== Protein content of untreated mouse immortalised bone marrow-derived macrophages (control sgRNA) [1-299 of 5093] ==

These are immortalised bone marrow-derived macrophages from mice that carry Cas9 and GFP. They were made by transforming bone marrow macrophages with a retrovirus that expresses the Raf and Myc oncogenes. This control line received a guide RNA against GFP rather than against an endogenous gene. The cells were grown in serum-containing medium without stimulation and lysed whole.

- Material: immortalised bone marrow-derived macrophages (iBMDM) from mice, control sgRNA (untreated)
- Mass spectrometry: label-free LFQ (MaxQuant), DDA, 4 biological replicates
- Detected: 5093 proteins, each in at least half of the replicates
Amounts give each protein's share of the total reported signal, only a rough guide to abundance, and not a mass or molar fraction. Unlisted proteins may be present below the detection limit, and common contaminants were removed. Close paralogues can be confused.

- S100a4, Protein S100-A4 [P07091]	1.8%
- Pkm, Pyruvate kinase PKM [P52480]	0.97%
- Hsp90ab1, Heat shock protein HSP 90-beta [P11499]	0.82%
- Hist1h2af/H2ac15/H2ac25/…, Histone H2A type 1-F [Q8CGP5]	0.81%
- Actb/Actg1, Actin, cytoplasmic 1 [P60710]	0.77%
- Gapdh, Glyceraldehyde-3-phosphate dehydrogenase [P16858]	0.68%
- Aldoa, Fructose-bisphosphate aldolase A [P05064]	0.54%
- Coro1a, Coronin-1A [O89053]	0.49%
- H2bc7/H2bc3/Hist1h2bp/…, Histone H2B type 1-F/J/L [P10853]	0.49%
- Prdx1, Peroxiredoxin-1 [P35700]	0.48%
- Txn, Thioredoxin [P10639]	0.48%
- Tubb4b, Tubulin beta-4B chain [P68372]	0.47%
- Hnrnpa2b1, Heterogeneous nuclear ribonucleoproteins A2/B1 [O88569]	0.46%
- Hspa8, Heat shock cognate 71 kDa protein [P63017]	0.46%
- Hsp90aa1, Heat shock protein HSP 90-alpha [P07901]	0.43%
- Lgals3, Galectin-3 [P16110]	0.41%
- Rpl15, Large ribosomal subunit protein eL15 [Q9CZM2]	0.4%
- Eif5a/Eif5a2, Eukaryotic translation initiation factor 5A-1 [P63242]	0.4%
- H4c1, Histone H4 [P62806]	0.4%
- Rps4x, Small ribosomal subunit protein eS4 [P62702]	0.38%
- Eno1, Alpha-enolase [P17182]	0.38%
- Hnrnpa3, Heterogeneous nuclear ribonucleoprotein A3 [Q8BG05]	0.37%
- Atp5f1a, ATP synthase F(1) complex subunit alpha, mitochondrial [Q03265]	0.37%
- Actc1/Acta1/Acta2/…, Actin, alpha cardiac muscle 1 [P68033]	0.36%
- Ptma, Prothymosin alpha [P26350]	0.36%
- Rpl26, Large ribosomal subunit protein uL24 [P61255]	0.36%
- Hmgb1, High mobility group protein B1 [P63158]	0.36%
- Eef1a1, Elongation factor 1-alpha 1 [P10126]	0.35%
- Tubb5, Tubulin beta-5 chain [P99024]	0.32%
- Rps15a, Small ribosomal subunit protein uS8 [P62245]	0.31%
- Rpl7, Large ribosomal subunit protein uL30 [P14148]	0.31%
- Eef1g, Elongation factor 1-gamma [Q9D8N0]	0.31%
- Pgk1, Phosphoglycerate kinase 1 [P09411]	0.29%
- Hnrnpa1, Heterogeneous nuclear ribonucleoprotein A1 [P49312]	0.29%
- Rpl10/Rpl10l, Large ribosomal subunit protein uL16 [Q6ZWV3]	0.28%
- Rps27a/Ubc/Ubb, Ubiquitin-ribosomal protein eS31 fusion protein [P62983]	0.28%
- Cap1, Adenylyl cyclase-associated protein 1 [P40124]	0.28%
- Serbp1, SERPINE1 mRNA-binding protein 1 [Q9CY58]	0.27%
- Pfn1, Profilin-1 [P62962]	0.27%
- H2az2/H2az1, Histone H2A.V [Q3THW5]	0.25%
- Capg, Macrophage-capping protein [P24452]	0.25%
- Ldha, L-lactate dehydrogenase A chain [P06151]	0.25%
- Nme2, Nucleoside diphosphate kinase B [Q01768]	0.25%
- Hmgb2, High mobility group protein B2 [P30681]	0.25%
- Hnrnpu, Heterogeneous nuclear ribonucleoprotein U [Q8VEK3]	0.25%
- Ran, GTP-binding nuclear protein Ran [P62827]	0.25%
- G3bp1, Ras GTPase-activating protein-binding protein 1 [P97855]	0.24%
- Rps9, Small ribosomal subunit protein uS4 [Q6ZWN5]	0.24%
- Lmna, Prelamin-A/C [P48678]	0.24%
- Tuba1b, Tubulin alpha-1B chain [P05213]	0.23%
- Mdh2, Malate dehydrogenase, mitochondrial [P08249]	0.23%
- Gsn, Gelsolin [P13020]	0.22%
- Ywhag, 14-3-3 protein gamma [P61982]	0.22%
- Slc25a5, ADP/ATP translocase 2 [P51881]	0.22%
- Pgam1, Phosphoglycerate mutase 1 [Q9DBJ1]	0.22%
- Rps5, Small ribosomal subunit protein uS7 [P97461]	0.21%
- Ybx1, Y-box-binding protein 1 [P62960]	0.21%
- Ptpn6, Tyrosine-protein phosphatase non-receptor type 6 [P29351]	0.21%
- Tpt1, Translationally-controlled tumor protein [P63028]	0.21%
- Septin1, Septin-1 [P42209]	0.2%
- Set, Protein SET [Q9EQU5]	0.2%
- Eef2, Elongation factor 2 [P58252]	0.2%
- Ppia, Peptidyl-prolyl cis-trans isomerase A [P17742]	0.19%
- Npm1, Nucleophosmin [Q61937]	0.19%
- Got2, Aspartate aminotransferase, mitochondrial [P05202]	0.19%
- Mif, Macrophage migration inhibitory factor [P34884]	0.19%
- Hint1, Adenosine 5'-monophosphoramidase HINT1 [P70349]	0.19%
- Psma3, Proteasome subunit alpha type-3 [O70435]	0.19%
- Shmt2, Serine hydroxymethyltransferase, mitochondrial [Q9CZN7]	0.19%
- Hnrnpa0, Heterogeneous nuclear ribonucleoprotein A0 [Q9CX86]	0.19%
- Rpl7a, Large ribosomal subunit protein eL8 [P12970]	0.19%
- Hsp90b1, Endoplasmin [P08113]	0.19%
- Pa2g4, Proliferation-associated protein 2G4 [P50580]	0.19%
- Arpc4, Actin-related protein 2/3 complex subunit 4 [P59999]	0.18%
- Rpl5, Large ribosomal subunit protein uL18 [P47962]	0.18%
- Rps12, Small ribosomal subunit protein eS12 [P63323]	0.18%
- Rps19, Small ribosomal subunit protein eS19 [Q9CZX8]	0.18%
- Anxa2, Annexin A2 [P07356]	0.18%
- Cct3, T-complex protein 1 subunit gamma [P80318]	0.18%
- Rps7, Small ribosomal subunit protein eS7 [P62082]	0.18%
- Msn, Moesin [P26041]	0.18%
- Vim, Vimentin [P20152]	0.18%
- Lcp1, Plastin-2 [Q61233]	0.17%
- Mtpn, Myotrophin [P62774]	0.17%
- Ranbp1, Ran-specific GTPase-activating protein [P34022]	0.17%
- Rpl27, Large ribosomal subunit protein eL27 [P61358]	0.17%
- Clic4, Chloride intracellular channel protein 4 [Q9QYB1]	0.17%
- Sod1, Superoxide dismutase [Cu-Zn] [P08228]	0.17%
- Ptges3, Prostaglandin E synthase 3 [Q9R0Q7]	0.17%
- Cfl1, Cofilin-1 [P18760]	0.17%
- Ctsb, Cathepsin B [P10605]	0.16%
- Pdia4, Protein disulfide-isomerase A4 [P08003]	0.16%
- Ddx3x/D1Pas1, ATP-dependent RNA helicase DDX3X [Q62167]	0.16%
- Rpl3, Large ribosomal subunit protein uL3 [P27659]	0.16%
- Rbbp7, Histone-binding protein RBBP7 [Q60973]	0.16%
- Rpl12, Large ribosomal subunit protein uL11 [P35979]	0.16%
- Hnrnpk, Heterogeneous nuclear ribonucleoprotein K [P61979]	0.16%
- Gpi, Glucose-6-phosphate isomerase [P06745]	0.16%
- Rack1, Small ribosomal subunit protein RACK1 [P68040]	0.16%
- Mtx2, Metaxin-2 [O88441]	0.16%
- Fasn, Fatty acid synthase [P19096]	0.16%
- Rps18, Small ribosomal subunit protein uS13 [P62270]	0.16%
- Rpl4, Large ribosomal subunit protein uL4 [Q9D8E6]	0.16%
- Calr, Calreticulin [P14211]	0.16%
- Cdc42, Cell division control protein 42 homolog [P60766]	0.16%
- Rpl19, Large ribosomal subunit protein eL19 [P84099]	0.16%
- Phgdh, D-3-phosphoglycerate dehydrogenase [Q61753]	0.15%
- Rps15, Small ribosomal subunit protein uS19 [P62843]	0.15%
- Atp5f1d, ATP synthase F(1) complex subunit delta, mitochondrial [Q9D3D9]	0.15%
- Sfpq, Splicing factor, proline- and glutamine-rich [Q8VIJ6]	0.15%
- Cse1l, Exportin-2 [Q9ERK4]	0.15%
- Banf1, Barrier-to-autointegration factor [O54962]	0.15%
- Ppp2r1a, Serine/threonine-protein phosphatase 2A 65 kDa regulatory subunit A alpha isoform [Q76MZ3]	0.15%
- Rps29, Small ribosomal subunit protein uS14 [P62274]	0.15%
- Kpnb1, Importin subunit beta-1 [P70168]	0.15%
- Tkt, Transketolase [P40142]	0.15%
- Phb1, Prohibitin 1 [P67778]	0.15%
- Hcls1, Hematopoietic lineage cell-specific protein [P49710]	0.15%
- Grn, Progranulin [P28798]	0.15%
- Psap, Prosaposin [Q61207]	0.15%
- Mybbp1a, Myb-binding protein 1A [Q7TPV4]	0.15%
- Trim28, Transcription intermediary factor 1-beta [Q62318]	0.14%
- Cstb, Cystatin-B [Q62426]	0.14%
- H3c2, Histone H3.2 [P84228]	0.14%
- Rbm3, RNA-binding protein 3 [O89086]	0.14%
- Tcp1, T-complex protein 1 subunit alpha [P11983]	0.14%
- Rps17, Small ribosomal subunit protein eS17 [P63276]	0.14%
- Cox6a1, Cytochrome c oxidase subunit 6A1, mitochondrial [P43024]	0.14%
- Anxa1, Annexin A1 [P10107]	0.14%
- Ddx5, Probable ATP-dependent RNA helicase DDX5 [Q61656]	0.14%
- Sh3bgrl3, SH3 domain-binding glutamic acid-rich-like protein 3 [Q91VW3]	0.14%
- Atic, Bifunctional purine biosynthesis protein ATIC [Q9CWJ9]	0.14%
- Glrx3, Glutaredoxin-3 [Q9CQM9]	0.14%
- Psma1, Proteasome subunit alpha type-1 [Q9R1P4]	0.14%
- Actn4, Alpha-actinin-4 [P57780]	0.14%
- Tpi1, Triosephosphate isomerase [P17751]	0.14%
- Rac2, Ras-related C3 botulinum toxin substrate 2 [Q05144]	0.14%
- Actr3, Actin-related protein 3 [Q99JY9]	0.14%
- Ddx21, Nucleolar RNA helicase 2 [Q9JIK5]	0.13%
- Atp5f1b, ATP synthase F(1) complex catalytic subunit beta, mitochondrial [P56480]	0.13%
- Arpc2, Actin-related protein 2/3 complex subunit 2 [Q9CVB6]	0.13%
- Nme1, Nucleoside diphosphate kinase A [P15532]	0.13%
- Tpm3, Tropomyosin alpha-3 chain [P21107]	0.13%
- Cd74, H-2 class II histocompatibility antigen gamma chain [P04441]	0.13%
- Ppp2ca, Serine/threonine-protein phosphatase 2A catalytic subunit alpha isoform [P63330]	0.13%
- Rps20, Small ribosomal subunit protein uS10 [P60867]	0.13%
- Hspd1, 60 kDa heat shock protein, mitochondrial [P63038]	0.13%
- Card11, Caspase recruitment domain-containing protein 11 [Q8CIS0]	0.13%
- Ptbp1, Polypyrimidine tract-binding protein 1 [P17225]	0.13%
- Cyb5r3, NADH-cytochrome b5 reductase 3 [Q9DCN2]	0.13%
- Ddx47, Probable ATP-dependent RNA helicase DDX47 [Q9CWX9]	0.13%
- Srsf2, Serine/arginine-rich splicing factor 2 [Q62093]	0.13%
- Rpl11, Large ribosomal subunit protein uL5 [Q9CXW4]	0.12%
- Arpc1b, Actin-related protein 2/3 complex subunit 1B [Q9WV32]	0.12%
- Cyb5a, Cytochrome b5 [P56395]	0.12%
- Dpysl2, Dihydropyrimidinase-related protein 2 [O08553]	0.12%
- Hnrnpf, Heterogeneous nuclear ribonucleoprotein F [Q9Z2X1]	0.12%
- Psmd7, 26S proteasome non-ATPase regulatory subunit 7 [P26516]	0.12%
- Myl6, Myosin light polypeptide 6 [Q60605]	0.12%
- Esd, S-formylglutathione hydrolase [Q9R0P3]	0.12%
- Rpl23a, Large ribosomal subunit protein uL23 [P62751]	0.12%
- Nudc, Nuclear migration protein nudC [O35685]	0.12%
- Fam162a, Protein FAM162A [Q9D6U8]	0.12%
- Pgd, 6-phosphogluconate dehydrogenase, decarboxylating [Q9DCD0]	0.12%
- Chd2, Chromodomain-helicase-DNA-binding protein 2 [E9PZM4]	0.12%, seen in 3 of 4
- Hnrnpab, Heterogeneous nuclear ribonucleoprotein A/B [Q99020]	0.12%
- Rps10, Small ribosomal subunit protein eS10 [P63325]	0.12%
- Usp48, Ubiquitin carboxyl-terminal hydrolase 48 [Q3V0C5]	0.12%
- Edf1, Endothelial differentiation-related factor 1 [Q9JMG1]	0.11%
- Rac1/Rac3, Ras-related C3 botulinum toxin substrate 1 [P63001]	0.11%
- Plec, Plectin [Q9QXS1]	0.11%
- Cox5a, Cytochrome c oxidase subunit 5A, mitochondrial [P12787]	0.11%
- Rplp2, Large ribosomal subunit protein P2 [P99027]	0.11%
- St13, Hsc70-interacting protein [Q99L47]	0.11%
- Vapa, Vesicle-associated membrane protein-associated protein A [Q9WV55]	0.11%
- Tufm, Elongation factor Tu, mitochondrial [Q8BFR5]	0.11%
- Fbl, rRNA 2'-O-methyltransferase fibrillarin [P35550]	0.11%
- Rtn4, Reticulon-4 [Q99P72]	0.11%
- Cct6a, T-complex protein 1 subunit zeta [P80317]	0.11%
- Actn1, Alpha-actinin-1 [Q7TPR4]	0.11%
- Samhd1, Deoxynucleoside triphosphate triphosphohydrolase SAMHD1 [Q60710]	0.11%
- Gpam, Glycerol-3-phosphate acyltransferase 1, mitochondrial [Q61586]	0.11%
- Iqgap1, Ras GTPase-activating-like protein IQGAP1 [Q9JKF1]	0.1%
- Rpl37a, Large ribosomal subunit protein eL43 [P61514]	0.1%
- Pdia3, Protein disulfide-isomerase A3 [P27773]	0.1%
- Thrap3, Thyroid hormone receptor-associated protein 3 [Q569Z6]	0.1%
- Ctsd, Cathepsin D [P18242]	0.1%
- Gdi2, Rab GDP dissociation inhibitor beta [Q61598]	0.1%
- Fth1, Ferritin heavy chain [P09528]	0.1%
- Rpsa, Small ribosomal subunit protein uS2 [P14206]	0.1%
- Akr1a1, Aldo-keto reductase family 1 member A1 [Q9JII6]	0.1%
- Dars1, Aspartate--tRNA ligase, cytoplasmic [Q922B2]	0.1%
- Atp6v1a, V-type proton ATPase catalytic subunit A [P50516]	0.1%
- P4hb, Protein disulfide-isomerase [P09103]	0.1%
- S100a11, Protein S100-A11 [P50543]	0.1%
- Rsl1d1, Ribosomal L1 domain-containing protein 1 [Q8BVY0]	0.1%
- Rps13, Small ribosomal subunit protein uS15 [P62301]	0.1%
- Prdx2, Peroxiredoxin-2 [Q61171]	0.099%
- Pabpc1, Polyadenylate-binding protein 1 [P29341]	0.099%
- Pnp, Purine nucleoside phosphorylase [P23492]	0.099%
- Tln1, Talin-1 [P26039]	0.098%
- Jpt1, Jupiter microtubule associated homolog 1 [P97825]	0.098%
- Fkbp3, Peptidyl-prolyl cis-trans isomerase FKBP3 [Q62446]	0.098%
- Myh9, Myosin-9 [Q8VDD5]	0.098%
- Actr2, Actin-related protein 2 [P61161]	0.097%
- Rps26, Small ribosomal subunit protein eS26 [P62855]	0.096%
- Rpl8, Large ribosomal subunit protein uL2 [P62918]	0.096%
- Cct2, T-complex protein 1 subunit beta [P80314]	0.096%
- Znrd2, Protein ZNRD2 [P56873]	0.095%
- Arhgdia, Rho GDP-dissociation inhibitor 1 [Q99PT1]	0.095%
- Rpl27a, Large ribosomal subunit protein uL15 [P14115]	0.095%
- Srsf7, Serine/arginine-rich splicing factor 7 [Q8BL97]	0.094%
- Rpl17, Large ribosomal subunit protein uL22 [Q9CPR4]	0.094%
- Ncl, Nucleolin [P09405]	0.094%
- Gspt1, Eukaryotic peptide chain release factor GTP-binding subunit ERF3A [Q8R050]	0.093%
- Isyna1, Inositol-3-phosphate synthase 1 [Q9JHU9]	0.093%
- Lgals1, Galectin-1 [P16045]	0.093%
- Scamp1, Secretory carrier-associated membrane protein 1 [Q8K021]	0.092%
- Hnrnph1, Heterogeneous nuclear ribonucleoprotein H [O35737]	0.092%
- Taldo1, Transaldolase [Q93092]	0.092%
- Rps14, Small ribosomal subunit protein uS11 [P62264]	0.092%
- Tmpo, Lamina-associated polypeptide 2, isoforms beta/delta/epsilon/gamma [Q61029]	0.091%
- Prdx6, Peroxiredoxin-6 [O08709]	0.09%
- Eif3e, Eukaryotic translation initiation factor 3 subunit E [P60229]	0.09%
- Ckb, Creatine kinase B-type [Q04447]	0.089%
- Eif3a, Eukaryotic translation initiation factor 3 subunit A [P23116]	0.089%
- Sod2, Superoxide dismutase [Mn], mitochondrial [P09671]	0.088%
- Hspa5, Endoplasmic reticulum chaperone BiP [P20029]	0.088%
- Cltc, Clathrin heavy chain 1 [Q68FD5]	0.088%
- S100a10, Protein S100-A10 [P08207]	0.088%
- Eif4a1, Eukaryotic initiation factor 4A-I [P60843]	0.088%
- Impdh2, Inosine-5'-monophosphate dehydrogenase 2 [P24547]	0.088%
- Wdr1, WD repeat-containing protein 1 [O88342]	0.087%
- Cd44, CD44 antigen [P15379]	0.086%
- Snrpg, Small nuclear ribonucleoprotein G [P62309]	0.086%
- Prdx5, Peroxiredoxin-5, mitochondrial [P99029]	0.085%
- Eif3i, Eukaryotic translation initiation factor 3 subunit I [Q9QZD9]	0.084%
- Ganab, Neutral alpha-glucosidase AB [Q8BHN3]	0.084%
- Stap1, Signal-transducing adaptor protein 1 [Q9JM90]	0.084%
- Arf1/Arf3, ADP-ribosylation factor 1 [P84078]	0.083%
- Mtap, S-methyl-5'-thioadenosine phosphorylase [Q9CQ65]	0.083%
- Rpl9, Large ribosomal subunit protein uL6 [P51410]	0.082%
- Eif3h, Eukaryotic translation initiation factor 3 subunit H [Q91WK2]	0.082%
- Elavl1, ELAV-like protein 1 [P70372]	0.082%
- Rpl13a, Large ribosomal subunit protein uL13 [P19253]	0.082%
- Rbm8a, RNA-binding protein 8A [Q9CWZ3]	0.081%
- Vcp, Transitional endoplasmic reticulum ATPase [Q01853]	0.081%
- Dab2, Disabled homolog 2 [P98078]	0.081%
- Magohb/Magoh, Protein mago nashi homolog 2 [Q9CQL1]	0.08%
- Cycs, Cytochrome c, somatic [P62897]	0.08%
- Snd1, Staphylococcal nuclease domain-containing protein 1 [Q78PY7]	0.08%
- Nono, Non-POU domain-containing octamer-binding protein [Q99K48]	0.08%
- Hnrnpm, Heterogeneous nuclear ribonucleoprotein M [Q9D0E1]	0.079%
- Dhx9, ATP-dependent RNA helicase A [O70133]	0.079%
- Sf3b1, Splicing factor 3B subunit 1 [Q99NB9]	0.079%
- Manf, Mesencephalic astrocyte-derived neurotrophic factor [Q9CXI5]	0.078%
- Serpinb1a, Leukocyte elastase inhibitor A [Q9D154]	0.077%
- Dld, Dihydrolipoyl dehydrogenase, mitochondrial [O08749]	0.076%
- Tubb6, Tubulin beta-6 chain [Q922F4]	0.076%
- Eif3l, Eukaryotic translation initiation factor 3 subunit L [Q8QZY1]	0.076%
- Hypk, Huntingtin-interacting protein K [Q9CR41]	0.076%
- Ctsa, Lysosomal protective protein [P16675]	0.076%
- Akr1b1, Aldo-keto reductase family 1 member B1 [P45376]	0.076%
- Ssb, Lupus La protein homolog [P32067]	0.076%
- Gnb2/Gnb4, Guanine nucleotide-binding protein G(I)/G(S)/G(T) subunit beta-2 [P62880]	0.076%
- Hnrnpl, Heterogeneous nuclear ribonucleoprotein L [Q8R081]	0.075%
- Rpl36a, Large ribosomal subunit protein eL42 [P83882]	0.075%
- Ptpn1, Tyrosine-protein phosphatase non-receptor type 1 [P35821]	0.075%
- Alyref, THO complex subunit 4 [O08583]	0.075%
- Pycard, Apoptosis-associated speck-like protein containing a CARD [Q9EPB4]	0.075%
- Ptprc, Receptor-type tyrosine-protein phosphatase C [P06800]	0.074%
- Cs, Citrate synthase, mitochondrial [Q9CZU6]	0.074%
- Fkbp4, Peptidyl-prolyl cis-trans isomerase FKBP4 [P30416]	0.074%
- Cdk1, Cyclin-dependent kinase 1 [P11440]	0.074%
- Srsf5, Serine/arginine-rich splicing factor 5 [O35326]	0.074%
- Rps23, Small ribosomal subunit protein uS12 [P62267]	0.074%
- Lsp1, Lymphocyte-specific protein 1 [P19973]	0.073%
- Rps3a, Small ribosomal subunit protein eS1 [P97351]	0.073%
- Eif6, Eukaryotic translation initiation factor 6 [O55135]	0.073%
- Pfkm, ATP-dependent 6-phosphofructokinase, muscle type [P47857]	0.073%
- Fau, Ubiquitin-like FUBI-ribosomal protein eS30 fusion protein [P62862]	0.073%
- Snrnp70, U1 small nuclear ribonucleoprotein 70 kDa [Q62376]	0.072%
- Arl8b, ADP-ribosylation factor-like protein 8B [Q9CQW2]	0.072%
- Rpl31, Large ribosomal subunit protein eL31 [P62900]	0.072%
- Ywhaz, 14-3-3 protein zeta/delta [P63101]	0.072%
- Bclaf1, Bcl-2-associated transcription factor 1 [Q8K019]	0.071%
- Rpl6, Large ribosomal subunit protein eL6 [P47911]	0.071%
- S100a6, Protein S100-A6 [P14069]	0.071%
- Pcbp2, Poly(rC)-binding protein 2 [Q61990]	0.071%
- Stip1, Stress-induced-phosphoprotein 1 [Q60864]	0.071%
- Itgam, Integrin alpha-M [P05555]	0.071%
- Eprs1, Bifunctional glutamate/proline--tRNA ligase [Q8CGC7]	0.071%
- Trmt112, Multifunctional methyltransferase subunit TRM112-like protein [Q9DCG9]	0.07%
- Hprt1, Hypoxanthine-guanine phosphoribosyltransferase [P00493]	0.068%
- Dhx15, ATP-dependent RNA helicase DHX15 [O35286]	0.068%
- Phf5a, PHD finger-like domain-containing protein 5A [P83870]	0.068%
- Rpl22, Large ribosomal subunit protein eL22 [P67984]	0.068%
- Psmd2, 26S proteasome non-ATPase regulatory subunit 2 [Q8VDM4]	0.068%
- Eif3g, Eukaryotic translation initiation factor 3 subunit G [Q9Z1D1]	0.068%

Glycolytic enzymes (PKM, GAPDH, aldolase A, enolase 1, PGK1, LDHA), chaperones, histones and ribosomal proteins dominate the top of the list, as they do in most cultured cells. Myeloid proteins such as coronin-1A, galectin-3 and macrophage-capping protein also rank among the most abundant. The calcium-binding protein S100-A4 is the single most abundant protein.